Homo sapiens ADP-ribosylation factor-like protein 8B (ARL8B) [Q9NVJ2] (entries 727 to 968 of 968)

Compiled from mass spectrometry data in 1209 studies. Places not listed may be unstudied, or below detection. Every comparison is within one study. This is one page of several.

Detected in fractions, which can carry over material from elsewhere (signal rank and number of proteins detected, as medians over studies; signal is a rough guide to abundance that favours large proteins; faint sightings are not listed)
Kelly cells, plasma membrane: no. 230 of 3400 (1 study)
neuroblastoma xenograft, plasma membrane: no. 270 of 4300 (1 study)
MRC-5 cells, membranes: no. 220 of 2800 (1 study)
SK-N-BE(2)-C cells, plasma membrane: no. 300 of 4900 (1 study)
MDA-MB-231 cells, membranes: no. 280 of 4300 (1 study)
IMR-90 cells, insoluble fraction: no. 370 of 7300 (1 study)
glioblastoma cells, mitochondria-associated membranes: no. 390 of 7500 (1 study)
cerebral cortex, insoluble fraction: no. 160 of 1200 (1 study)
activated naive B cells, organelles: no. 100 of 470 (1 study)
IMR-90 cells, soluble fraction: no. 430 of 7100 (1 study)
rhabdomyosarcoma cells, membranes: no. 370 of 4500 (1 study)
myoblasts, membranes: no. 300 of 3000 (1 study)
U2OS cells, mitochondrial membranes: no. 340 of 3600 (1 study)
MDA-MB-231 cells, perchloric acid-soluble fraction: no. 150 of 540 (1 study)
K562 cells, mitochondria insoluble fraction: no. 340 of 2700 (1 study)
SHEP21N cells, membranes: no. 370 of 3200 (1 study)
IMR-90 cells, lysosomes: no. 240 of 1300 (1 study)
substantia nigra, neuromelanin granules: no. 290 of 1800 (1 study)
THP-1 macrophages, lipid droplets: no. 280 of 1600 (1 study)
frontal cortex, sarkosyl-insoluble fraction: no. 340 of 2100 (1 study)
HEK293 cells, mitochondria: no. 530 of 5200 (4 studies, 360 to 890)
lung, extracellular vesicles: no. 330 of 1800 (1 study)
Caco-2 cells, membranes: no. 390 of 2600 (1 study)
urine, extracellular vesicles: no. 330 of 1600 (2 studies, 270 to 390)
N/TERT keratinocytes, cell surface: no. 450 of 2800 (1 study)
K562 cells, lysosomal insoluble fraction: no. 510 of 3600 (1 study)
fibroblasts, organelles (Homo sapiens with Murine respirovirus): no. 710 of 6700 (1 study)
HIPEC cells, extracellular vesicles: no. 420 of 2200 (1 study)
ARPE-19 cells, extracellular vesicles: no. 370 of 1700 (1 study)
PC-3 cells, membranes: no. 600 of 4600 (1 study)
fibroblasts, organelles: no. 730 of 6700 (1 study)
cerebral cortex, microvessels: no. 730 of 6100 (1 study)
Ewing sarcoma xenograft tumors, plasma membrane (Homo sapiens with Mus musculus): no. 410 of 1800 (1 study)
glomerulus, cellular fraction: no. 460 of 2300 (1 study)
fibroblasts, mitochondria-enriched membranes: no. 560 of 3100 (1 study)
vascular smooth muscle cells, extracellular vesicles: no. 630 of 3900 (1 study)
HEK293 cells, exported nanoparticle-condensate complexes: no. 510 of 2500 (1 study)
breast fibroblasts, extracellular vesicles: no. 440 of 1900 (1 study)
PNT2 cells, membranes: no. 560 of 3000 (1 study)
foreskin fibroblasts, cytoplasm: no. 800 of 5900 (1 study)
Caco-2 cells, extracellular vesicles: no. 430 of 1700 (1 study)
virions (Human betaherpesvirus 5 with Homo sapiens): no. 560 of 2800 (1 study)
C91/PL cells, virions (Homo sapiens with Human T-lymphotropic virus 1): no. 490 of 2100 (1 study)
MIHA cells, extracellular vesicles: no. 460 of 1800 (1 study)
SK-BR-3 cells, membranes: no. 550 of 2500 (1 study)
HAP1 cells, mitochondria: no. 590 of 2700 (1 study)
NCCIT cells, membranes: no. 660 of 3400 (1 study)
kidney tubulointerstitium, cellular fraction: no. 500 of 2000 (1 study)
PLB-985 cells, extracellular vesicles (Homo sapiens with Aspergillus fumigatus): no. 450 of 1500 (1 study)
blood plasma, extracellular vesicles: no. 580 of 2500 (3 studies, 470 to 620)
K562 cells, NP-40-soluble fraction: no. 870 of 5400 (1 study)
HEK293T cells, mitochondria: no. 630 of 2800 (1 study)
kidney organoids, cellular fraction: no. 780 of 4100 (1 study)
HIPEC cells, extracellular vesicles (Homo sapiens with Human betaherpesvirus 5): no. 590 of 2300 (1 study)
ascites, extracellular vesicles: no. 680 of 2900 (1 study)
brain, sarkosyl-insoluble fraction: no. 640 of 2500 (1 study)
MOLM-13 cells, mitochondria: no. 600 of 2100 (1 study)
myeloma plasma cells, cell surface: no. 590 of 2000 (1 study)
EBV B lymphoblastoid cells, cell surface: no. 720 of 2700 (1 study)
PC-3 cells, extracellular vesicles: no. 840 of 3600 (1 study)
RS4;11 cells, cell surface: no. 720 of 2600 (1 study)
umbilical vein endothelial cells, mitochondria: no. 750 of 2900 (1 study)
HCT116 cells, membranes: no. 800 of 3100 (2 studies, 590 to 1000)
kidney organoids, extracellular matrix: no. 860 of 3500 (1 study)
metastatic melanoma tissue, extracellular vesicles: no. 1100 of 6000 (1 study)
U2OS cells, mitochondria-enriched membranes: no. 930 of 3900 (1 study)
virions (Zaire ebolavirus with Homo sapiens): no. 880 of 3300 (1 study)
MM.1S cells, cell surface: no. 840 of 2900 (1 study)
K562 cells, mitochondria: no. 880 of 3100 (1 study)
HEK293F cells, cytoplasm: no. 1200 of 5700 (1 study)
HEK293 cells, nucleoplasm: no. 1000 of 4000 (1 study)
spinal cord, synaptoneurosomes: no. 1200 of 5500 (1 study)
liver, microsomes: no. 1000 of 3800 (1 study)
BEAS-2B cells, cytoplasm: no. 1100 of 3800 (1 study)
LNCaP cells, extracellular vesicles: no. 1200 of 3800 (1 study)

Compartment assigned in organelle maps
lysosome: MRC-5 cells, HFFF2 cells, fibroblasts, U2OS cells, HEK293 cells, A549 cells
endoplasmic reticulum (UniProt gives late endosome membrane and lysosome): MRC-5 cells, fibroblasts
Golgi apparatus, including endosome and lysosome: HCC827 cells, MCF7 cells, NCI-H322 cells, U251 cells

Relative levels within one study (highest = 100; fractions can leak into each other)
hCMEC/D3 cells plasma membrane 100, hCMEC/D3 cells crude membranes 71, HBMEC/ciB cells plasma membrane 60, HBMEC/ciB cells crude membranes 46
BT-549 cells 100, SK-BR-3 cells 96, LCC2 cells 85, MCF7 cells 67, down to HCC70 cells 57
HCC1143 cells 100, HCC38 cells 86, HCC1419 cells 85, BT-20 cells 71, down to CAL-51 cells 42
BT-549 cells 100, SUM185PE cells 92, HCC2157 cells 88, MDA-MB-231 cells 72, down to MDA-MB-468 cells 43
Kupffer cells 100, hepatic stellate cells 47, hepatocytes 24, liver sinusoidal endothelial cells 10
foreskin fibroblasts 100, embryoid bodies 54, embryonic stem cells 42
foreskin fibroblasts 100, embryoid bodies 73, embryonic stem cells 47
EBV B lymphoblastoid cells cell surface 100, RS4;11 cells cell surface 85, TOM-1 cells cell surface 40, BEL-1 cells cell surface 30, down to BV-173 cells cell surface 17
MM1 cells 100, MM6 cells 78, THP-1 cells 69, Mono-Mac-6 cells 59, down to KG-1a cells 10
SK-MEL-3 cells 100, G-361 cells 62, SK-MEL-1 cells 59, SH-4 cells 42, down to A375 cells 25
COG-LL-355h cells 100, TMD5 cells 91, Kasumi-10 cells 86, TALL-104 cells 81, down to HPB-ALL cells 32
foreskin fibroblasts 100, 2102Ep cells 24, embryonic stem cells 11
SNU-182 cells 100, Hep3B cells 58, PLC/PRF/5 cells 57, HuH-6 cells 56, down to HepG2 cells 30
HPAC cells 100, PANC-1 cells 41, AsPC-1 cells 33, Panc 10.05 cells 30, down to SW1990 cells 12
SNU-182 cells 100, Hep3B cells 58, PLC/PRF/5 cells 57, Huh-6 cells 56, down to HepG2 cells 30
astrocytes 100, GIN8 cells 82, GIN31 cells 61, GIN28 cells 48
CaOV3 cells 100, SK-OV-3 cells 60, JHOC-5 cells 57, ES-2 cells 37, down to NIH:OVCAR-3 cells 16
NOMO-1 cells 100, K562 cells 59, MOLM-16 cells 36
fractions of HEK293T cells: REEP5-positive ER membrane vesicles 100, microsomes 88, whole 51
fractions of MDA-MB-231 cells: small extracellular vesicles 100, blebbisomes 67, motile vesicles 57, large extracellular vesicles 32

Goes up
6 Gy irradiation (48 h) vs untreated, in PBRM1 knockout cells — human 1BR3-hTERT immortalized fibroblasts — 1.4× (n=2)
gemcitabine (20 nM, 24 h) vs untreated — human A375 melanoma cells — 1.7× (n=3)
actinomycin D + nutlin-3a vs untreated — human A549 lung carcinoma cells (lysate) — 1.6× (n=3)
TGS1 knockdown vs control shRNA — human acute myeloid leukaemia cells — 1.6× (n=3)
term vs second trimester gestation — extracellular vesicles isolated from human amniotic fluid — 2.6× (n=6)
osteogenic induction for 14 days vs growth medium (day 0), mock control cells — human ASC/TERT1 adipose-derived mesenchymal stem cells carrying an empty vector — 1.5× (n=3)
RS-35d (20 µM, 24 h) vs DMSO vehicle — human BxPC-3 pancreatic ductal adenocarcinoma cells — 9× (n=3)
24 h after BCR stimulation vs before stimulation — primary chronic lymphocytic leukemia B cells from peripheral blood of patients, cultured ex vivo — 1.7× (n=6)
96 h after BCR stimulation vs before stimulation — primary chronic lymphocytic leukemia B cells from peripheral blood of patients, cultured ex vivo — 1.6× (n=6)
1% O2 vs 20% O2 for 7 days — primary human coronary artery endothelial cells cultured for 7 days — 2× (n=5)
conversion into adipocyte-like cells vs non-converted fibroblasts — normal human dermal fibroblasts cultured in vitro — 2.4× (n=6)
14 days of differentiation (PBS) vs undifferentiated — human neural stem cells differentiated in culture for 14 days vs human neural stem cells in culture — 1.6× (n=3)
30 days of differentiation vs undifferentiated stem cells — human neocortex-derived neuroepithelial stem cell cultures — 2.5× (n=3)
60 days of differentiation vs undifferentiated stem cells — human neocortex-derived neuroepithelial stem cell cultures — 4.2× (n=3)
90 days of differentiation vs undifferentiated stem cells — human neocortex-derived neuroepithelial stem cell cultures — 6.5× (n=3)
120 days of differentiation vs undifferentiated stem cells — human neocortex-derived neuroepithelial stem cell cultures — 4× (n=2)
embryoid body differentiation vs undifferentiated stem cells — embryoid bodies differentiated from human HS980 embryonic stem cells vs human HS980 embryonic stem cells — 1.5× (n=3)
polychromatophilic stage vs late basophilic stage — FACS-sorted erythroid cells from in vitro differentiation of human CD34+ hematopoietic stem and progenitor cells — 1.7× (n=4)
gefitinib-resistant HCC827/GR vs parental HCC827 — human HCC827 lung adenocarcinoma cells — 2× (n=3)
hypoxia (1% O2, 1 week) vs normoxia (21% O2) — human HEK293 wild-type cells — 1.7× (n=3)
MG132 vs DMSO in cysteine-free medium — human HEK293T cells — 1.6× (n=4)
14 days on 3D PDMS scaffolds vs day 0 — CD34-positive hematopoietic stem cells from mobilized peripheral blood of healthy donors, expanded in vitro — 1.5× (n=4)
venetoclax-azacitidine resistant subline vs parental — human HL-60 acute myeloid leukemia cells — 1.9× (n=4)
sodium butyrate (0.5 mM, 5 days) vs undifferentiated — human HL-60 clone 15 cells — 1.6× (n=4)
sodium butyrate plus IL-5 (5 days) vs undifferentiated — human HL-60 clone 15 cells — 1.8× (n=4)
Torin2 (24 h) vs DMSO — human HMC3 microglial cells — 1.9× (n=3)
day 7 vs day 0 of differentiation — human imBMEP-A immortalized bone marrow erythroid progenitor cells — 2.4× (n=8)
replicative senescent vs proliferative — NP-40-insoluble fraction of human IMR90 lung fibroblasts — 1.5× (n=4)
replicative senescent vs proliferative, both ATP-supplemented — NP-40-insoluble fraction of human IMR90 lung fibroblasts — 1.5× (n=4)
Ngn2-induced neurons (18 days) vs hiPSCs — human hiPSC-derived Ngn2-induced neurons vs human hiPSCs — 5.8× (n=2)
day 4 vs day 0 of neuronal differentiation — H9 human embryonic stem cells differentiating into induced neurons by NGN2 induction — 1.6× (n=2)
day 6 vs day 0 of neuronal differentiation — H9 human embryonic stem cells differentiating into induced neurons by NGN2 induction — 1.7× (n=2)
day 8 vs day 0 of neuronal differentiation — H9 human embryonic stem cells differentiating into induced neurons by NGN2 induction — 1.4× (n=2)
day 10 vs day 0 of neuronal differentiation — H9 human embryonic stem cells differentiating into induced neurons by NGN2 induction — 1.8× (n=2)
day 12 vs day 0 of neuronal differentiation — H9 human embryonic stem cells differentiating into induced neurons by NGN2 induction — 1.9× (n=2)
day 7 of neuronal induction vs undifferentiated iPSCs — human iPSC-derived cells carrying doxycycline-inducible NGN2, cultured feeder-free — 2.6× (n=3)
day 14 of neuronal induction vs undifferentiated iPSCs — human iPSC-derived cells carrying doxycycline-inducible NGN2, cultured feeder-free — 3.4× (n=3)
day 60 vs day 5 of maturation, wild type — human iPSC-derived cardiomyocytes — 2.1× (n=3)
day 60 vs day 5 of maturation, cTnC D65A mutant — human iPSC-derived cardiomyocytes — 3.8× (n=3)
day 17 of differentiation vs day 0 — human induced pluripotent stem cells differentiated into keratinocytes in culture — 3.8× (n=5)
day 5 vs day 0 of doxycycline-induced NGN3 differentiation — human NGN3-inducible iPSC-derived neurons (NGN3m line) differentiated in culture — quantified only in Day 5 (n=3)
day 4 of differentiation vs day 0 iPSCs — human Ff-I01 iPSCs differentiated into hepatocyte-like cells in 2D culture — 2× (n=2)
day 7 of differentiation vs day 0 iPSCs — human Ff-I01 iPSCs differentiated into hepatocyte-like cells in 2D culture — 3.2× (n=3)
day 9 of differentiation vs day 0 iPSCs — human Ff-I01 iPSCs differentiated into hepatocyte-like cells in 2D culture — 2.4× (n=3)
day 11 of differentiation vs day 0 iPSCs — human Ff-I01 iPSCs differentiated into hepatocyte-like cells in 2D culture — 2.4× (n=3); this study has 3 more such comparisons
apical-out suspension culture vs Matrigel culture, both in differentiation medium for 6 days — human jejunal enteroids derived from adult stem cells — 1.7× (n=4)
PMA vs untreated, in SNORD127-inactivated cells — human K562 cells with SNORD127 gene inactivated — 2× (n=3)
PMA vs untreated, in SNORD91A-inactivated cells — human K562 cells with SNORD91A gene inactivated — 1.7× (n=4)
imatinib-resistant ImR vs parental K562, both drug-free — human K562 chronic myeloid leukemia cells and their imatinib-resistant derivative ImR — 1.6× (n=4)
chromophobe renal cell carcinoma tumour vs adjacent healthy kidney tissue — adjacent non-tumour kidney tissue from patients with chromophobe renal cell carcinoma — 8.2× (n=10)
differentiation day 3 (72 h) vs proliferating myoblasts (day -1) — immortalized human KM155C25 skeletal muscle satellite cells — 1.4× (n=3)
differentiation day 4 (96 h) vs proliferating myoblasts (day -1) — immortalized human KM155C25 skeletal muscle satellite cells — 1.5× (n=3)
10 nM R1881 vs ethanol vehicle — human LNCaP cells grown in charcoal-stripped serum medium — 2× (n=3)
day 15 of differentiation vs day 0, wild type — human LUHMES cells differentiated towards neurons in culture — 3.5× (n=3)
doxycycline-induced expanded PABPN1 (Ala16) vs vehicle — cytosolic fraction of human MB135 myoblasts with inducible PABPN1 Ala16 — 1.7× (n=3)
TGF-β1 (10 days) vs untreated — human MCF10A cells — 1.8× (n=2)
cisplatin-resistant vs cisplatin-sensitive — human MDA-MB-231 triple-negative breast cancer cells — 1.8× (n=3)
palbociclib (7 days) vs DMSO, in serum-containing medium — human MDA-MB-231 breast cancer cells — 1.8× (n=2)
palbociclib (7 days) vs DMSO, serum-free medium for the last 24 h — human MDA-MB-231 breast cancer cells — 1.9× (n=3)
formalin-fixed paraffin-embedded vs fresh frozen preservation — WHO grade I meningioma tumour tissue from patients — 2.7× (n=8)
100 nM crenolanib vs DMSO control — human MOLM-14 acute myeloid leukemia cells — 1.3× (n=3)
pancreatic ductal adenocarcinoma vs normal — formalin-fixed paraffin-embedded pancreas tissue from people — 1.7× (n=9)
PC3 prostate cancer cells vs benign RWPE-1 cells, both in MEM — human PC3 prostate cancer cells vs human RWPE-1 benign prostate epithelial cells — 1.6× (n=3)
signet ring carcinoma cells vs non-cancerous epithelial cells — laser-microdissected cells from formalin-fixed prostate tissue of a patient with signet ring cell carcinoma — 1.5× (n=3)
day 18 vs day 0 of neuronal induction, 2D culture — human ReNcell neural stem cells differentiated into neurons — 1.7× (n=2)
day 18 vs day 0 of neuronal induction, 3D culture — human ReNcell neural stem cells differentiated into neurons — 2.4× (n=2)
palbociclib 6 days vs 2 days — human RPE1 cells arrested in G1 with palbociclib — 1.4× (n=3)
retinoic acid (7 days) vs vehicle — human SH-SY5Y neuroblastoma cells — quantified only in RA 7 d (n=3)
differentiated vs undifferentiated, wild type — human SH-SY5Y neuroblastoma cells — 1.8× (n=3)
retinoic acid in 10% FBS for 6 days vs undifferentiated — human SH-SY5Y neuroblastoma cells — 2.8× (n=3)
differentiation for 10 days vs undifferentiated, wild type — human SH-SY5Y neuroblastoma cells — 1.7× (n=3)
500 nM decitabine vs untreated — human SKOV3-IP1 ovarian cancer cells — 1.8× (n=3)
PMA-differentiated M0 macrophages vs undifferentiated THP-1 monocytes — PMA-differentiated human THP-1 macrophages vs human THP-1 cells — 2× (n=3)
DON vs untreated — human U937 promonocytic cells — 1.3× (n=3)
DON plus prostratin vs untreated — human U937 promonocytic cells — 1.4× (n=3)
100 mM ethanol for 48 h vs untreated — human VL-17A cells (HepG2 derivative overexpressing alcohol dehydrogenase and CYP2E1) — 1.5× (n=5)

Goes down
EBV infection (4 days) vs uninfected — primary B cells isolated from human peripheral blood and cultured — 1.6× (n=3)
EBV infection (7 days) vs uninfected — primary B cells isolated from human peripheral blood and cultured — 1.9× (n=3)
EBV infection (14 days) vs uninfected — primary B cells isolated from human peripheral blood and cultured — 1.8× (n=3)
rosiglitazone vs solvent control — adipocytes differentiated in culture from stromal vascular fraction cells of human subcutaneous adipose tissue — 1.8× (n=7)
LYSET knockout vs wild type — lysosomes purified from human HEK293T cells — 1.9× (n=3)
MARCHF6 knockout vs non-targeting control — human HEK293T cells — 1.5× (n=3)
HNF4A DNA-binding domain deletion vs wild type, at day 16 — immature hepatocytes (day 16 of differentiation) derived from human embryonic stem cells — 1.9× (n=4)
25 µM mitragynine (24 h) vs DMSO vehicle — human HT-29 colorectal adenocarcinoma cells — 1.7× (n=5)
iPSC 201B7 vs parental dermal fibroblasts — human induced pluripotent stem cells 201B7 vs human dermal fibroblasts HDF1388 in culture — 4.5× (n=3)
passage 0 vs day 17 of differentiation — human induced pluripotent stem cells differentiated into keratinocytes in culture — 1.6× (n=5)
ATP6V1E1 knockdown vs non-targeting control — lysosomes isolated by Lyso-IP from human K562 CRISPRi cells (total lysosomal extract) — 1.7× (n=3)
fibrotic uninvolved airways vs non-fibrotic control airways — airway cells laser-microdissected from human lung tissue sections — 2× (n=6)
fibrotic honeycomb airways vs non-fibrotic control airways — airway cells laser-microdissected from human lung tissue sections — 2.2× (n=6)
large cell neuroendocrine carcinoma vs adenocarcinoma — early-stage non-small cell lung cancer tumours — 1.4× (n=10)
MDA-MB-231 triple-negative breast cancer cells vs non-tumorigenic MCF-10A cells — human MDA-MB-231 breast cancer cells vs human MCF-10A breast epithelial cells — 1.8× (n=9)
pomalidomide (24 h) vs DMSO — human MM.1S multiple myeloma cells — 1.7× (n=2)
palbociclib (24 h) vs DMSO — human MM.1S multiple myeloma cells — 1.4× (n=2)
YKL-06-102 (24 h) vs DMSO — human MM.1S multiple myeloma cells — 1.3× (n=2)
48 h after enzymatic dissociation vs undissociated monolayer — human induced pluripotent stem cell-derived retinal pigment epithelium monolayers — 1.6× (n=3)
10 µM TBBPS vs DMSO (8 days) — in vitro differentiated human SGBS adipocytes — 1.5× (n=4)

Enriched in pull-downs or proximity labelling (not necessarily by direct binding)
FLAG-PLIN5(Δ461-463) pull-down vs FLAG-β-Gal pull-down — anti-FLAG pull-downs from human AC16 cardiomyocytes — quantified only in PLIN5 Δ461-463 IP (n=3)
NDUFA9 pull-down vs mitochondrial-targeted control, empty vector, DMSO — streptavidin pull-downs of mitochondrial fractions from human cultured cells expressing TurboID (BF) fusions — 2.4× (n=3)
TXNDC15-GFP pull-down vs control IP — GFP pull-downs from human cultured epithelial cells — 7.4× (n=2)
BirA*-GR pull-down vs BirA* alone, both with dexamethasone — BioID streptavidin pull-downs of BirA*-GR from human Flp-In T-REx 293 cells vs streptavidin pull-downs of BirA* control from human Flp-In T-REx 293 cells — 6.6× (n=2)
BirA*-GR pull-down vs BirA* alone, both vehicle-treated — BioID streptavidin pull-downs of BirA*-GR from human Flp-In T-REx 293 cells vs streptavidin pull-downs of BirA* control from human Flp-In T-REx 293 cells — 7.3× (n=2)
V5-MOSPD2 pull-down vs untagged control pull-down — anti-V5 nanobody pull-downs from Toxoplasma gondii ME49-infected human foreskin fibroblasts — quantified only in V5-MOSPD2 bait (n=2)
HA lysosome IP vs FLAG control IP, both DMSO-treated — lysosome immunoprecipitates (LysoIP, HA-tagged) from patient-derived glioblastoma stem-like cells vs FLAG-tag control immunoprecipitates from patient-derived glioblastoma stem-like cells — quantified only in HA DMSO (n=4)
TMEM192-3xHA vs TMEM192-2xFLAG IP, in parental cells — lysosome immunoprecipitations from human 293T cells expressing tagged TMEM192 — 43× (n=4)
TMEM192-3xHA vs TMEM192-2xFLAG IP, in TECPR2 mutant cells — lysosome immunoprecipitations from human 293T cells expressing tagged TMEM192 — 36× (n=4)
lysosomal APEX2 (LAMP1) vs cytosolic APEX2 (NES) — streptavidin pull-downs of APEX2-biotinylated proteins from human HEK293T cells — 11× (n=3)
late endosome/lysosome APEX2 (LAMTOR1) vs cytosolic APEX2 (NES) — streptavidin pull-downs of APEX2-biotinylated proteins from human HEK293T cells — 4.9× (n=3)
AIFM1-HA pull-down vs mock — anti-HA pull-downs from human HEK293T AIFM1 knockout cells — quantified only in AIFM1-HA (n=4)
galectin-9 IP vs isotype IgG IP — anti-galectin-9 immunoprecipitates from human monocyte-derived dendritic cells vs anti-IgG isotype control immunoprecipitates from human monocyte-derived dendritic cells — quantified only in Gal9 IP (n=3)
IFNAR1-TurboID vs Lyn11-GFP-TurboID, no IFN-α2 — streptavidin pull-downs of biotinylated proteins from human MRC-5/hTERT lung fibroblasts expressing TurboID fusions — quantified only in IFNAR1 0 min (n=2)
3D spheres enriched for cancer stem cells vs adherent 2D culture — primary high-grade serous ovarian cancer cells derived from patient ascites and cultured ex vivo — 2× (n=10)
mouse anti-ITM2B pull-down vs mouse IgG control — anti-ITM2B immunoprecipitates from post-mortem human retina — 5× (n=3, technical repeats)
anti-SUMO2/3 IP vs control IgG IP, in wild-type cells — immunoprecipitates from human U2OS cells — quantified only in WT SUMO2/3 IP (n=3)
GFP-VPS4a pull-down vs GFP control pull-down — anti-GFP pull-downs from human U2OS cells — 2.8× (n=3)

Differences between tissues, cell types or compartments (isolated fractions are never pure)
embryonal carcinoma cells vs foreskin fibroblasts — Homo sapiens — 3.8× lower (n=3)
late vs early endosomes, infected without amphotericin B — Homo sapiens A549 cells — 3.9× higher (n=3)
density fraction 4 (endo-lysosomal-enriched EVs) vs fraction 1 (plasma membrane-enriched EVs) — extracellular vesicles isolated by density gradient from postmortem brain tissue of individuals with Alzheimer's disease — 2.5× higher (n=8)
density fraction 8 vs fraction 1 — extracellular vesicles isolated by density gradient from postmortem brain tissue of individuals with Alzheimer's disease — 5× higher (n=5)
immune-enriched vs tumor-enriched cellular neighborhood — archival FFPE triple-negative breast cancer tissue, laser-microdissected cellular neighborhoods — 1.8× higher (n=4)
membrane/organelle fraction vs cytosol, resting cells — Homo sapiens CD4+ T cells — 3.8× higher (n=3)
CD8+ T cells vs B cells — Homo sapiens — 2.7× lower (n=4)
isolated cerebral vessels vs bulk cortical tissue — cortical brain tissue of healthy adult humans — 2.1× higher (n=4)
exomeres vs extracellular vesicle pellet, 2D culture — conditioned medium of human DiFi colorectal cancer cells — 7.3× lower (n=3)
supermeres vs extracellular vesicle pellet, 2D culture — conditioned medium of human DiFi colorectal cancer cells — quantified only in EV pellet 2D (n=3)
supermeres vs extracellular vesicle pellet, 3D culture — conditioned medium of human DiFi colorectal cancer cells — quantified only in EV pellet 3D (n=3)
embryonic stem cells vs foreskin fibroblasts — Homo sapiens — 8.9× lower (n=3)
fibroblastic foci vs IPF alveoli — laser-capture microdissected formalin-fixed lung tissue from humans — 3.5× higher (n=12)
foreskin fibroblasts vs H9 embryonic stem cells — Homo sapiens — 2.4× higher (n=3)
foreskin fibroblasts vs HS980 embryonic stem cells — Homo sapiens — 2.1× higher (n=3)
nuclear vs cytoplasmic fraction, mock-infected — Homo sapiens foreskin fibroblasts — 5.6× lower (n=3)
tumor cell regions vs cancer-associated fibroblast regions — Homo sapiens — 1.6× higher (n=3)
HBMEC/ciB vs hCMEC/D3 plasma membrane — Homo sapiens plasma membrane — 1.6× lower (n=3)
microsomes vs cell lysate — human HEK293T cells expressing cleavable epitope-tagged REEP5 — 1.6× higher (n=3)
Huh-7 Lunet hepatoma cells vs HEK293 cells — Homo sapiens — 2.3× higher (n=4)
neurites vs somata, wild-type ZNF804A — Homo sapiens iPSC-derived cortical neurons — 1.6× lower (n=5)
KURAMOCHI vs NIHOVCAR3 cells — Homo sapiens — 2.4× higher (n=6)
KURAMOCHI vs CAOV3 cells — Homo sapiens — 2.6× lower (n=6)
CD44-negative GLAST-negative oligodendrocyte-like cells vs CD44-positive GLAST-positive astrocyte-like cells — sorted cells of the IDH1-mutant astrocytoma-derived line LGG275 after growth factor withdrawal — 1.6× lower (n=3)
liver sinusoidal endothelial cells vs hepatocytes — Homo sapiens — 2.1× lower (n=3)
MoVes vs small EVs — extracellular vesicles from human MDA-MB-231 breast cancer cells — 1.7× lower (n=3)
monocytes vs CD8+ T cells — Homo sapiens — 4.8× higher (n=4)
PC3 vs 22RV1 cells, both vehicle controls in full medium — Homo sapiens — 4× higher (n=2)
SCC-25 cells vs HSC-6 cells — Homo sapiens — 1.5× higher (n=3)

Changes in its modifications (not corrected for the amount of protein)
K141 ubiquitylation (GlyGly on lysine) (Q9NVJ2): atrial fibrillation vs sinus rhythm — left atrial appendage tissue of patients undergoing cardiac valve surgery — 2.3× higher (n=3)